Streptococcus pneumoniae strain 180-15 proteome in galactose-RPMI versus serum

A clinical pneumococcal strain was grown either in chemically defined RPMI medium with galactose or in serum, which mimics the bloodstream. Serum cultures started at higher density and were harvested after two hours, while RPMI cultures were taken at mid-exponential phase, so the conditions differ in growth stage as well as nutrients. Galactose is a host-derived sugar used through the Leloir and tagatose-6-phosphate pathways.

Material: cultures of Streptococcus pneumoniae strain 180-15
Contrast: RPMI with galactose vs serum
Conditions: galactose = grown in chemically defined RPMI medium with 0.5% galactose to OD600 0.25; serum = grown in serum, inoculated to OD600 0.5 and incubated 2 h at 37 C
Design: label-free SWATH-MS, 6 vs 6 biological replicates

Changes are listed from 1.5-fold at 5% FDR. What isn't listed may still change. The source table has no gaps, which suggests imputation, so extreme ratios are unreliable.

Of 844 proteins tested, 183 were higher and 207 lower in “galactose” than in “serum”.

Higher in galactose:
Gene or accession,Protein name,Fold,Same direction in
WP_001843991.1,phosphoribosylaminoimidazolesuccinocarboxamide synthase,12×,6/6
WP_000182558.1,phosphoribosylformylglycinamidine cyclo-ligase,9.2×,6/6
WP_001151373.1,shikimate kinase,9.1×,6/6
WP_000167082.1,bifunctional phosphoribosylaminoimidazolecarboxamide formyltransferase/IMP cyclohydrolase,8.6×,6/6
WP_000748889.1,peptide ABC transporter substrate-binding protein,8.4×,6/6
WP_000770408.1,xanthine phosphoribosyltransferase,7.9×,6/6
WP_000203654.1,transcription antitermination factor NusB,7.6×,6/6
WP_000805600.1,5-(carboxyamino)imidazole ribonucleotide mutase,7.4×,6/6
WP_000361178.1,phosphoribosylformylglycinamidine synthase,6.9×,6/6
WP_000767245.1,helicase-exonuclease AddAB subunit AddA,6.8×,5/6
WP_001843998.1,carbonic anhydrase,6.7×,6/6
WP_000610745.1,adenylosuccinate lyase,6.5×,6/6
WP_001006525.1,DNA starvation/stationary phase protection protein,5.2×,6/6
WP_000773673.1,deoxyribose-phosphate aldolase,5.1×,6/6
WP_000661000.1,aminotransferase class I/II-fold pyridoxal phosphate-dependent enzyme,4.9×,6/6
WP_000259249.1,glutaredoxin-like protein NrdH,4.6×,6/6
WP_000158722.1,cysteine hydrolase,4.3×,6/6
WP_000046995.1,galactokinase,4.2×,6/6
WP_000099028.1,5-(carboxyamino)imidazole ribonucleotide synthase,4.2×,6/6
WP_001048762.1,ATP-dependent DNA helicase RecG,4.1×,6/6
fhs,Formate--tetrahydrofolate ligase,4.1×,6/6
WP_000029272.1,galactose-6-phosphate isomerase subunit LacA,4×,6/6
WP_000924466.1,dihydroorotase,4×,6/6
psaA,Manganese ABC transporter substrate-binding lipoprotein PsaA,3.9×,6/6
WP_000218054.1,ketol-acid reductoisomerase,3.9×,6/6
WP_001122711.1,homoserine O-succinyltransferase,3.9×,6/6
WP_000444037.1,inositol monophosphatase family protein,3.9×,6/6
WP_000772209.1,phosphoribosylamine--glycine ligase,3.9×,6/6
WP_000121619.1,4-hydroxy-tetrahydrodipicolinate synthase,3.8×,6/6
WP_000891767.1,amino acid ABC transporter ATP-binding protein,3.6×,6/6
WP_000607027.1,excinuclease ABC subunit B,3.6×,6/6
WP_000642709.1,competence/damage-inducible protein A,3.6×,6/6
WP_000103700.1,peptide ABC transporter permease,3.6×,6/6
WP_000204733.1,L-lactate dehydrogenase,3.5×,6/6
WP_000440801.1,30S ribosomal protein S17,3.5×,6/6
WP_000088774.1,saccharopine dehydrogenase family protein,3.5×,6/6
WP_000692438.1,homoserine kinase,3.4×,6/6
WP_000073423.1,IMP dehydrogenase,3.2×,6/6
WP_000833744.1,Zn-dependent alcohol dehydrogenase,3.1×,6/6
WP_000934017.1,hypothetical protein,3.1×,6/6
WP_000354924.1,PFL family protein,3.1×,6/6
glyA,Serine hydroxymethyltransferase,3.1×,6/6
WP_000138517.1,pyridoxal 5'-phosphate synthase lyase subunit PdxS,3.1×,6/6
WP_000639580.1,DUF1447 family protein,3.1×,6/6
WP_000159555.1,ABC transporter ATP-binding protein,3×,6/6
WP_000619143.1,metal ABC transporter ATP-binding protein,3×,6/6
WP_000212522.1,LacI family DNA-binding transcriptional regulator,3×,6/6
WP_000220633.1,amidophosphoribosyltransferase,3×,6/6
WP_000775047.1,guanylate kinase,3×,6/6
WP_000759902.1,ABC transporter permease,2.9×,6/6
WP_001156527.1,UDP-glucose 4-epimerase GalE,2.9×,6/6
WP_000137358.1,dihydroxy-acid dehydratase,2.9×,6/6
WP_000571415.1,ABC transporter ATP-binding protein,2.9×,6/6
WP_000542477.1,aspartate-semialdehyde dehydrogenase,2.9×,6/6
WP_000022813.1,phosphopyruvate hydratase,2.9×,6/6
WP_000699369.1,pyroglutamyl-peptidase I,2.9×,6/6
WP_000794748.1,bifunctional hydroxymethylpyrimidine kinase/phosphomethylpyrimidine kinase,2.9×,6/6
WP_000136861.1,PTS mannose/fructose/sorbose transporter family subunit IID,2.8×,6/6
WP_000840137.1,hypothetical protein,2.8×,6/6
WP_000033362.1,dTMP kinase,2.8×,6/6
WP_000140849.1,NADPH-dependent oxidoreductase,2.8×,6/6
WP_000143445.1,purine-nucleoside phosphorylase,2.8×,6/6
WP_000085679.1,methionine ABC transporter ATP-binding protein,2.7×,6/6
WP_001284639.1,HU family DNA-binding protein,2.7×,6/6
WP_001085884.1,aminoacyl-tRNA deacylase,2.7×,5/6
WP_000952982.1,threonine dehydratase,2.7×,6/6
WP_000892185.1,hypoxanthine phosphoribosyltransferase,2.7×,6/6
WP_074186907.1,endo-beta-N-acetylglucosaminidase,2.6×,6/6
WP_000287927.1,glycosyltransferase,2.6×,6/6
WP_000742234.1,peptide ABC transporter substrate-binding protein,2.6×,6/6
WP_000750037.1,LPXTG cell wall anchor domain-containing protein,2.5×,6/6
WP_000177003.1,UDP-glucose--hexose-1-phosphate uridylyltransferase,2.5×,6/6
WP_000648104.1,alanine racemase,2.5×,5/6
WP_000008788.1,heavy metal translocating P-type ATPase,2.5×,6/6
WP_000362440.1,chorismate mutase,2.5×,6/6
WP_000673687.1,NAD(P)H-dependent oxidoreductase,2.5×,6/6
WP_000159176.1,transcription repressor NadR,2.4×,6/6
WP_050134921.1,TRZ/ATZ family protein,2.4×,6/6
lacC,Tagatose-6-phosphate kinase,2.4×,6/6
WP_000348123.1,aquaporin family protein,2.4×,6/6
WP_000759184.1,amino acid ABC transporter substrate-binding protein,2.4×,6/6
WP_001030031.1,rhodanese-related sulfurtransferase,2.4×,6/6
licC,Choline-phosphate cytidylyltransferase,2.4×,6/6
WP_001843973.1,50S ribosomal protein L30,2.4×,6/6
WP_001253803.1,acetolactate synthase small subunit,2.4×,6/6
WP_000364990.1,YneF family protein,2.3×,6/6
WP_000331297.1,tryptophan synthase subunit beta,2.3×,6/6
WP_074017609.1,dihydropteroate synthase,2.3×,6/6
WP_000811874.1,phosphorylcholine transferase LicD,2.3×,6/6
WP_001013255.1,tRNA pseudouridine(55) synthase TruB,2.3×,6/6
WP_000726140.1,ABC transporter substrate-binding protein,2.3×,6/6
WP_000855734.1,23S rRNA (guanosine(2251)-2'-O)-methyltransferase RlmB,2.3×,6/6
WP_001102214.1,proteinase,2.2×,6/6
WP_000404940.1,ribonuclease Y,2.2×,6/6
WP_001085675.1,50S ribosomal protein L1,2.2×,6/6
pyrDA,Probable dihydroorotate dehydrogenase A (fumarate),2.2×,6/6
WP_000216376.1,homoserine dehydrogenase,2.2×,6/6
WP_001229114.1,tagatose-bisphosphate aldolase,2.2×,6/6
ply,Pneumolysin,2.2×,6/6
WP_000260666.1,type I glyceraldehyde-3-phosphate dehydrogenase,2.2×,6/6
WP_000411764.1,acetolactate synthase large subunit,2.2×,6/6
WP_001284130.1,phosphopantothenoylcysteine decarboxylase,2.2×,6/6
amiF,Oligopeptide transport ATP-binding protein AmiF,2.2×,6/6
WP_001117401.1,4-oxalocrotonate tautomerase,2.2×,6/6
WP_000773233.1,DUF177 domain-containing protein,2.2×,6/6
WP_000157157.1,lactoylglutathione lyase,2.1×,6/6
WP_000884256.1,serine--tRNA ligase,2.1×,6/6
WP_000869674.1,aspartate kinase,2.1×,6/6
WP_001103449.1,amino acid ABC transporter permease,2.1×,6/6
WP_000859864.1,multidrug efflux ABC transporter subunit PatB,2.1×,6/6
WP_000046030.1,nucleotide exchange factor GrpE,2.1×,6/6
WP_001288288.1,pyruvate formate lyase-activating protein,2.1×,6/6
WP_000219827.1,LemA family protein,2.1×,6/6
fabH,Beta-ketoacyl-[acyl-carrier-protein] synthase III,2×,6/6
WP_000569211.1,ABC transporter ATP-binding protein,2×,6/6
WP_001277917.1,glutamyl-tRNA synthetase,2×,6/6
WP_000560726.1,CBS domain-containing protein,2×,6/6
WP_000523249.1,class 1b ribonucleoside-diphosphate reductase subunit alpha,2×,6/6
WP_000837356.1,transporter substrate-binding domain-containing protein,2×,6/6
WP_000814650.1,D-alanine--D-alanine ligase,2×,6/6
WP_001085703.1,30S ribosomal protein S14,2×,5/6
WP_001042809.1,pyruvate kinase,2×,6/6
WP_000517372.1,YtxH domain-containing protein,2×,6/6
WP_001278301.1,HIT family protein,2×,6/6
WP_000451369.1,class 1b ribonucleoside-diphosphate reductase subunit beta,2×,6/6
WP_001122899.1,type I glutamate--ammonia ligase,2×,6/6
WP_000818203.1,peptide-methionine (R)-S-oxide reductase,1.9×,6/6
WP_074017628.1,DNA polymerase III subunit alpha,1.9×,5/6
WP_001040724.1,elongation factor Tu,1.9×,6/6
WP_000850024.1,bifunctional pyr operon transcriptional regulator/uracil phosphoribosyltransferase PyrR,1.9×,6/6
WP_000864220.1,50S ribosomal protein L9,1.9×,6/6
WP_000037277.1,DNA topoisomerase IV subunit B,1.9×,6/6
WP_001166894.1,16S rRNA (cytidine(1402)-2'-O)-methyltransferase,1.9×,6/6
WP_000222056.1,peptidase T,1.9×,6/6
WP_001038476.1,transporter substrate-binding domain-containing protein,1.9×,6/6
WP_000051195.1,CsbD family protein,1.8×,6/6
WP_000177159.1,threonine synthase,1.8×,6/6
WP_001287278.1,50S ribosomal protein L10,1.8×,6/6
WP_000021978.1,PTS mannose transporter subunit IIAB,1.8×,6/6
WP_000763443.1,Cof-type HAD-IIB family hydrolase,1.8×,6/6
WP_001212037.1,Xaa-Pro dipeptidyl-peptidase,1.8×,6/6
WP_061646201.1,phosphocarrier protein HPr,1.8×,6/6
WP_000219939.1,DegV family protein,1.8×,6/6
WP_000613699.1,ribosomal-processing cysteine protease Prp,1.8×,6/6
WP_000658183.1,phosphate starvation-inducible protein PhoH,1.8×,6/6
WP_000835949.1,membrane protein insertase YidC,1.8×,6/6
WP_000510591.1,Asp23/Gls24 family envelope stress response protein,1.8×,5/6
WP_001077251.1,M42 family peptidase,1.7×,6/6
WP_000163693.1,methionyl-tRNA formyltransferase,1.7×,6/6
WP_000616545.1,50S ribosomal protein L14,1.7×,6/6
WP_000127465.1,"2,3,4,5-tetrahydropyridine-2,6-dicarboxylate N-acetyltransferase",1.7×,6/6
WP_000946463.1,phosphate signaling complex protein PhoU,1.7×,6/6
WP_000595757.1,hypothetical protein,1.7×,6/6
WP_000160197.1,50S ribosomal protein L3,1.7×,6/6
pyrH,Uridylate kinase,1.7×,6/6
WP_001003001.1,ribosome silencing factor,1.7×,6/6
WP_000717457.1,phosphate acyltransferase PlsX,1.7×,6/6
WP_000339028.1,bifunctional Cof-type HAD-IIB family hydrolase/peptidylprolyl isomerase,1.7×,6/6
WP_001844398.1,helix-turn-helix domain-containing protein,1.7×,6/6
WP_000963953.1,SPFH domain-containing protein,1.7×,6/6
WP_000065723.1,glutamine-hydrolyzing GMP synthase,1.7×,6/6
WP_000400059.1,enoyl-CoA hydratase,1.7×,6/6
WP_000656538.1,ABC transporter ATP-binding protein,1.6×,6/6
WP_074017664.1,DivIVA domain-containing protein,1.6×,6/6
WP_000109223.1,phosphate ABC transporter ATP-binding protein,1.6×,6/6
WP_000032358.1,polyisoprenyl-teichoic acid--peptidoglycan teichoic acid transferase Psr,1.6×,6/6
WP_000162487.1,dihydrofolate reductase,1.6×,6/6
WP_000747993.1,aspartate--ammonia ligase,1.6×,6/6
WP_000700519.1,pneumococcal-type histidine triad protein,1.6×,6/6
WP_001810470.1,3-phosphoshikimate 1-carboxyvinyltransferase,1.6×,6/6
WP_000873993.1,lipoate--protein ligase,1.6×,6/6
WP_000929853.1,ABC transporter ATP-binding protein,1.6×,6/6
WP_000438289.1,nucleoside-diphosphate kinase,1.6×,6/6
WP_000361406.1,aminopeptidase P family protein,1.6×,6/6
WP_001036128.1,BMP family ABC transporter substrate-binding protein,1.6×,6/6
WP_000581155.1,DNA polymerase III subunit beta,1.6×,6/6
WP_001096743.1,phosphoglycerate kinase,1.5×,6/6
WP_000066737.1,D-alanine--poly(phosphoribitol) ligase subunit 1,1.5×,6/6
WP_001055347.1,50S ribosomal protein L23,1.5×,6/6
WP_001042995.1,arginine repressor,1.5×,6/6
WP_000991635.1,aminopeptidase C,1.5×,6/6
WP_000136833.1,SPFH domain-containing protein,1.5×,6/6
WP_000546886.1,tyrosine--tRNA ligase,1.5×,6/6

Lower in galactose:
Id,Name,Fold,Same direction in
WP_061747949.1,30S ribosomal protein S10,27×,6/6
WP_000434650.1,thioredoxin,23×,6/6
WP_000429299.1,ribose-5-phosphate isomerase RpiA,16×,6/6
WP_000331493.1,50S ribosomal protein L17,14×,6/6
WP_000285727.1,transcription antiterminator,12×,6/6
WP_000395918.1,type 1 glycerol-3-phosphate oxidase,9.5×,6/6
WP_014632427.1,LPXTG-anchored neuraminidase NanA,9.1×,6/6
WP_000697294.1,glycogen synthase GlgA,9×,6/6
WP_000672121.1,carbohydrate ABC transporter substrate-binding protein,8.7×,6/6
WP_000222980.1,ROK family protein,8.7×,6/6
WP_000687073.1,glucose-1-phosphate adenylyltransferase subunit GlgD,8.3×,6/6
WP_000679922.1,YSIRK-type signal peptide-containing protein,7.1×,6/6
WP_000076776.1,glycerol kinase,6.8×,6/6
rnmV,Ribonuclease M5,6.3×,6/6
WP_001232780.1,LPXTG-anchored pullulanase SpuA,6.2×,6/6
WP_000094616.1,arginine deiminase,6.1×,6/6
SP_0092,Carbohydrate ABC transporter substrate-binding protein,5.9×,6/6
WP_000818137.1,50S ribosomal protein L22,5.6×,6/6
WP_000185363.1,ornithine carbamoyltransferase,5.3×,6/6
WP_000844514.1,bifunctional biotin--[acetyl-CoA-carboxylase] synthetase/biotin operon repressor,5.2×,6/6
WP_000701464.1,PTS fructose transporter subunit IIC,5.2×,6/6
WP_000241719.1,Gfo/Idh/MocA family oxidoreductase,5.1×,6/6
WP_001844786.1,bifunctional methylenetetrahydrofolate dehydrogenase/methenyltetrahydrofolate cyclohydrolase,5.1×,6/6
WP_000040911.1,aminopeptidase P family protein,4.7×,6/6
WP_000268677.1,CBS domain-containing protein,4.7×,6/6
WP_073177482.1,tRNA dihydrouridine synthase DusB,4.7×,6/6
malX,Maltooligosaccharide ABC transporter solute-binding lipoprotein,4.7×,6/6
WP_000013420.1,carbamate kinase,4.6×,6/6
WP_000895048.1,DUF948 domain-containing protein,4.5×,6/6
WP_000587444.1,bifunctional riboflavin kinase/FAD synthetase,4.3×,6/6
WP_000590563.1,PTS sugar transporter subunit IIB,4.3×,6/6
WP_000649168.1,alcohol dehydrogenase AdhP,4.3×,6/6
WP_000033102.1,phosphopentomutase,4.2×,6/6
WP_001156820.1,alpha-glucosidase,4.2×,6/6
WP_000131076.1,DUF1694 domain-containing protein,4.1×,6/6
WP_000076479.1,CoA-binding protein,4×,6/6
WP_000710764.1,type B 50S ribosomal protein L31,4×,6/6
WP_000039617.1,NAD(P)H-dependent oxidoreductase,4×,6/6
WP_000865733.1,tRNA (adenosine(37)-N6)-threonylcarbamoyltransferase complex dimerization subunit type 1 TsaB,3.9×,6/6
WP_000216436.1,Asp23/Gls24 family envelope stress response protein,3.9×,5/6
WP_000196416.1,Fe-S cluster assembly protein SufD,3.9×,6/6
WP_127821343.1,fibronectin-binding SSURE repeat adhesin PavB,3.9×,6/6
WP_000488675.1,acetyl-CoA carboxylase biotin carboxylase subunit,3.9×,6/6
WP_000731907.1,peptidylprolyl isomerase,3.8×,6/6
WP_000075973.1,30S ribosomal protein S9,3.8×,6/6
WP_000120709.1,L-lactate oxidase,3.7×,6/6
WP_000027899.1,4-hydroxy-tetrahydrodipicolinate reductase,3.7×,5/6
WP_000054201.1,ABC transporter ATP-binding protein,3.7×,6/6
WP_000350505.1,N-acetylmuramoyl-L-alanine amidase family protein,3.5×,6/6
WP_001002359.1,hypothetical protein,3.5×,6/6
WP_000670162.1,nitroreductase family protein,3.4×,6/6
WP_000787276.1,glucose-1-phosphate adenylyltransferase,3.3×,6/6
WP_000156967.1,PTS system mannose/fructose/N-acetylgalactosamine-transporter subunit IIB,3.3×,6/6
WP_000599107.1,ribosome-associated translation inhibitor RaiA,3.3×,6/6
WP_000981526.1,YbaB/EbfC family nucleoid-associated protein,3.2×,6/6
WP_000691719.1,enolase,3.2×,6/6
WP_000003929.1,methionine adenosyltransferase,3.2×,6/6
WP_127821346.1,enoyl-[acyl-carrier-protein] reductase FabK,3.1×,6/6
WP_000278893.1,response regulator transcription factor,3.1×,6/6
WP_000241191.1,ROK family protein,3.1×,6/6
WP_000163932.1,aminoacyl-tRNA hydrolase,3.1×,5/6
WP_000701992.1,dUTP diphosphatase,3.1×,6/6
WP_000290417.1,50S ribosomal protein L32,3×,6/6
WP_000738763.1,sugar ABC transporter substrate-binding protein,3×,6/6
WP_079115387.1,YSIRK-type signal peptide-containing protein,3×,6/6
WP_001196960.1,50S ribosomal protein L7/L12,2.9×,6/6
WP_000405240.1,N-acetylmuramoyl-L-alanine amidase family protein,2.9×,6/6
WP_001030357.1,phage major capsid protein,2.9×,6/6
WP_000013542.1,50S ribosomal protein L5,2.9×,6/6
WP_000669745.1,extracellular solute-binding protein,2.8×,6/6
WP_001050436.1,adenylate kinase,2.8×,6/6
WP_000752696.1,dihydrolipoamide acetyltransferase,2.8×,6/6
WP_000974692.1,D-alanine--D-alanine ligase,2.8×,6/6
WP_000376736.1,transcription termination/antitermination protein NusG,2.8×,6/6
WP_001291365.1,methionine--tRNA ligase,2.8×,6/6
WP_000709226.1,ferrochelatase,2.8×,6/6
WP_000191279.1,hypothetical protein,2.8×,6/6
WP_001029580.1,thioredoxin,2.8×,6/6
WP_000632719.1,tRNA uridine-5-carboxymethylaminomethyl(34) synthesis GTPase MnmE,2.8×,6/6
WP_000588707.1,transketolase,2.8×,5/6
WP_000221749.1,bifunctional hydroxymethylpyrimidine kinase/phosphomethylpyrimidine kinase,2.7×,6/6
WP_000245505.1,30S ribosomal protein S8,2.7×,6/6
WP_000110904.1,Fe-S cluster assembly ATPase SufC,2.7×,6/6
WP_000169249.1,6-phospho-beta-galactosidase,2.7×,6/6
WP_001279126.1,ABC transporter ATP-binding protein,2.7×,6/6
WP_000360333.1,MurR/RpiR family transcriptional regulator,2.7×,6/6
WP_000686972.1,Sapep family Mn(2+)-dependent dipeptidase,2.7×,6/6
WP_000039210.1,translation initiation factor IF-2,2.7×,6/6
upp,Uracil phosphoribosyltransferase,2.7×,6/6
WP_000747287.1,4-alpha-glucanotransferase,2.6×,6/6
spxB,Pyruvate oxidase,2.6×,6/6
WP_000105232.1,CTP synthase,2.6×,6/6
WP_000996639.1,F0F1 ATP synthase subunit alpha,2.5×,6/6
WP_000974746.1,superoxide dismutase,2.5×,6/6
WP_000609890.1,ribitol-5-phosphate dehydrogenase,2.5×,6/6
WP_001152106.1,primosomal protein N',2.5×,5/6
WP_000185282.1,PTS mannose/fructose/sorbose transporter family subunit IID,2.5×,6/6
WP_000451584.1,phosphate acetyltransferase,2.4×,6/6
WP_000370238.1,"1,4-alpha-glucan branching protein GlgB",2.4×,6/6
WP_000263069.1,glycoside hydrolase family 125 protein,2.4×,6/6
WP_000744554.1,ATP-dependent metallopeptidase FtsH/Yme1/Tma family protein,2.4×,6/6
WP_000243947.1,aminopeptidase,2.4×,6/6
WP_000616999.1,PTS mannose/fructose/sorbose/N-acetylgalactosamine transporter subunit IIC,2.4×,6/6
WP_000244134.1,oligoendopeptidase F,2.4×,6/6
WP_001085463.1,recombinase RecA,2.4×,6/6
WP_000263201.1,glutamine amidotransferase,2.4×,6/6
WP_000354336.1,ribonuclease Z,2.4×,6/6
WP_001018251.1,30S ribosomal protein S15,2.4×,6/6
WP_000085022.1,ribulose-phosphate 3-epimerase,2.3×,6/6
WP_001135651.1,N-acetylmannosamine-6-phosphate 2-epimerase,2.3×,6/6
WP_001015773.1,metallophosphoesterase,2.3×,5/6
WP_000895292.1,ABC transporter ATP-binding protein,2.3×,6/6
WP_000386347.1,MarR family transcriptional regulator,2.2×,6/6
WP_001273601.1,30S ribosome-binding factor RbfA,2.2×,6/6
WP_000754546.1,ABC transporter substrate-binding protein,2.2×,6/6
WP_001063431.1,ATP-dependent Clp protease ATP-binding subunit,2.2×,6/6
WP_001037342.1,PTS lactose transporter subunit IIBC,2.2×,6/6
WP_127821345.1,YSIRK-type signal peptide-containing protein,2.2×,6/6
WP_000809625.1,PTS sugar transporter subunit IIB,2.2×,6/6
WP_000109957.1,CsbD family protein,2.2×,6/6
WP_001209594.1,glutathione-disulfide reductase,2.2×,6/6
WP_000238266.1,GntR family transcriptional regulator,2.2×,6/6
WP_127821351.1,sn-glycerol-3-phosphate ABC transporter ATP-binding protein UgpC,2.2×,6/6
WP_001230165.1,lactococcin 972 family bacteriocin,2.2×,6/6
WP_000171215.1,"alpha,alpha-phosphotrehalase",2.2×,6/6
WP_000196580.1,beta-galactosidase,2.1×,6/6
WP_000726258.1,transporter substrate-binding domain-containing protein,2.1×,6/6
WP_000727935.1,foldase PrsA,2.1×,6/6
rsmH,Ribosomal RNA small subunit methyltransferase H,2.1×,6/6
WP_000797065.1,Fe-S cluster assembly protein SufB,2.1×,6/6
WP_000521423.1,phosphoglucosamine mutase,2.1×,6/6
WP_000950158.1,glycogen/starch/alpha-glucan family phosphorylase,2.1×,6/6
WP_001285241.1,tRNA guanosine(34) transglycosylase Tgt,2×,6/6
WP_000268689.1,hypothetical protein,2×,6/6
WP_001231235.1,glycosyl hydrolase 25 family protein,2×,6/6
WP_001809310.1,pur operon repressor,2×,6/6
WP_001217828.1,glycerol dehydrogenase,2×,6/6
WP_000133335.1,serine/threonine protein phosphatase,2×,6/6
WP_000912474.1,PTS sugar transporter subunit IIB,2×,6/6
WP_001049323.1,adenine phosphoribosyltransferase,2×,6/6
WP_001808830.1,Holliday junction resolvase RuvX,2×,6/6
WP_000808448.1,membrane protein,1.9×,6/6
WP_000747778.1,D-alanyl-D-alanine carboxypeptidase family protein,1.9×,6/6
WP_000351847.1,nucleoside-diphosphate kinase,1.9×,6/6
WP_000241922.1,DUF1295 domain-containing protein,1.9×,6/6
WP_000268466.1,30S ribosomal protein S2,1.9×,6/6
WP_000031078.1,glutamate--tRNA ligase,1.9×,6/6
WP_000083731.1,methylenetetrahydrofolate--tRNA-(uracil(54)-C(5))-methyltransferase (FADH(2)-oxidizing) TrmFO,1.9×,6/6
WP_000140944.1,amino acid ABC transporter ATP-binding protein,1.9×,6/6
prfC,Peptide chain release factor 3,1.9×,6/6
WP_000024409.1,ribosome recycling factor,1.9×,6/6
WP_000814075.1,proline--tRNA ligase,1.9×,6/6
WP_000507059.1,IreB family regulatory phosphoprotein,1.9×,6/6
WP_000515233.1,DUF4982 domain-containing protein,1.9×,6/6
WP_001232538.1,serine hydroxymethyltransferase,1.8×,6/6
WP_000850562.1,DEAD/DEAH box helicase,1.8×,6/6
WP_001140364.1,DUF4299 family protein,1.8×,6/6
WP_000711393.1,class I SAM-dependent RNA methyltransferase,1.8×,5/6
WP_001199652.1,phosphorylcholine transferase LicD,1.8×,6/6
WP_000122591.1,DNA polymerase III subunit epsilon,1.8×,6/6
WP_000162354.1,Cof-type HAD-IIB family hydrolase,1.8×,6/6
WP_000334270.1,glutamine--fructose-6-phosphate transaminase (isomerizing),1.8×,6/6
WP_000064408.1,bifunctional UDP-N-acetylglucosamine diphosphorylase/glucosamine-1-phosphate N-acetyltransferase GlmU,1.8×,6/6
WP_000124836.1,50S ribosomal protein L20,1.8×,6/6
WP_000359141.1,RNA-binding transcriptional accessory protein,1.8×,6/6
WP_000239146.1,histone-lysine N-methyltransferase,1.8×,6/6
WP_001283813.1,ribose-phosphate diphosphokinase,1.8×,6/6
WP_001281507.1,N-acetylneuraminate lyase,1.8×,6/6
WP_001200080.1,tRNA 4-thiouridine(8) synthase ThiI,1.8×,6/6
WP_000863045.1,UDP-N-acetylmuramoyl-L-alanine--D-glutamate ligase,1.8×,6/6
WP_099975369.1,PTS sugar transporter subunit IIA,1.7×,6/6
WP_000649468.1,alcohol dehydrogenase,1.7×,6/6
WP_000724266.1,bacteriocin-associated integral membrane family protein,1.7×,6/6
mnmA,tRNA-specific 2-thiouridylase MnmA,1.7×,6/6
WP_000161395.1,DegV family protein,1.7×,6/6
WP_000432765.1,alpha-mannosidase,1.7×,6/6
WP_001836192.1,tetratricopeptide repeat protein,1.7×,6/6
WP_000163033.1,RNase adapter RapZ,1.7×,6/6
WP_000790743.1,iron-siderophore ABC transporter substrate-binding protein,1.7×,6/6
WP_000578286.1,DUF4479 domain-containing protein,1.7×,6/6
WP_000039274.1,mid-cell-anchored protein MapZ,1.7×,6/6
WP_000094354.1,F0F1 ATP synthase subunit beta,1.7×,6/6
WP_000863637.1,signal recognition particle protein,1.6×,6/6
WP_000722076.1,response regulator transcription factor,1.6×,6/6
WP_001044624.1,50S ribosomal protein L13,1.6×,6/6
WP_000529936.1,30S ribosomal protein S3,1.6×,6/6
WP_000727279.1,PDZ domain-containing protein,1.6×,6/6
WP_000105360.1,thiamine pyrophosphate-dependent dehydrogenase E1 component subunit alpha,1.6×,6/6
WP_000038744.1,glycine--tRNA ligase subunit alpha,1.6×,6/6
WP_000686924.1,tRNA (guanosine(37)-N1)-methyltransferase TrmD,1.6×,6/6
WP_001809468.1,Holliday junction branch migration DNA helicase RuvB,1.6×,6/6
WP_001844224.1,CCA tRNA nucleotidyltransferase,1.6×,6/6
WP_000520642.1,response regulator transcription factor,1.6×,6/6
WP_000684066.1,nucleotide sugar dehydrogenase,1.6×,6/6
WP_001218707.1,redox-regulated ATPase YchF,1.6×,6/6
WP_000061641.1,,1.6×,6/6
rplF,Large ribosomal subunit protein uL6,1.6×,6/6
WP_000979235.1,DNA-directed RNA polymerase subunit omega,1.6×,6/6
WP_000301212.1,F0F1 ATP synthase subunit gamma,1.5×,6/6
WP_001272961.1,peptide deformylase,1.5×,5/6
WP_000640789.1,1-phosphofructokinase,1.5×,6/6
WP_000672612.1,pneumococcal histidine triad protein PhtE,1.5×,6/6
WP_000406248.1,Stp1/IreP family PP2C-type Ser/Thr phosphatase,1.5×,6/6
WP_000087873.1,30S ribosomal protein S7,1.5×,6/6
WP_000116468.1,trigger factor,1.5×,6/6
WP_000018259.1,glucose-6-phosphate isomerase,1.5×,6/6
WP_127821344.1,cell surface protein,1.5×,5/6

Purine synthesis enzymes and the manganese uptake lipoprotein PsaA are higher in galactose medium, along with galactokinase and LacA. On the serum side are the arginine deiminase pathway (arginine deiminase, ornithine carbamoyltransferase, carbamate kinase), glycerol utilisation, glycogen synthesis and the surface glycosidases NanA and SpuA.